**YJR085C – TMEM14 protein homolog YJR085C, Saccharomyces cerevisiae [P47131]**

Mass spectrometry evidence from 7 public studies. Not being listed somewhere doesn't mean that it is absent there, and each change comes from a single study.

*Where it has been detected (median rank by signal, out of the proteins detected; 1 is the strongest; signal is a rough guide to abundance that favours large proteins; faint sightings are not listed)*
* colonies | #1700 of 2500 (1 study)

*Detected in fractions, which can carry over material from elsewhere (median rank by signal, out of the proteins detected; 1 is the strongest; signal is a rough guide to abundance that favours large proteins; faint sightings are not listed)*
* cultured cells, mitochondria | #250 of 1400 (3 studies, 150 to 300)

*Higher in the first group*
* 42 °C for 30 min vs 25 °C, control strain, in Saccharomyces cerevisiae anchor-away strain cells: 6.8-fold (n=3)
* ethanol vs glucose as carbon source, wild type, in Saccharomyces cerevisiae cells: 3.2-fold (n=4)

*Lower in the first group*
* Hsf1 depletion with Msn2/Msn4 deletion vs control strain, at 42 °C for 30 min, in Saccharomyces cerevisiae anchor-away strain cells: 2.4-fold (n=3)

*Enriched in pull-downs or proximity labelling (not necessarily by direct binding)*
* Psd1-His vs untagged wild type, in Psd1-His containing complexes from mitochondria of Saccharomyces cerevisiae: 6-fold (n=4)